NADH dehydrogenase [ubiquinone] 1 subunit C2, isoform 2 (NDUFC2-KCTD14) in Homo sapiens

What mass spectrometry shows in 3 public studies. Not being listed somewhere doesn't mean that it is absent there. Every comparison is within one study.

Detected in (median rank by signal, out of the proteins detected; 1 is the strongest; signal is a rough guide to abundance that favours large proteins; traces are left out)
aortic smooth muscle cells: no. 2500 of 5300 (1 study)
medulloblastoma: no. 4900 of 7200 (1 study)

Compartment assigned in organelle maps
mitochondrion: MRC-5 cells, fibroblasts, HFFF2 cells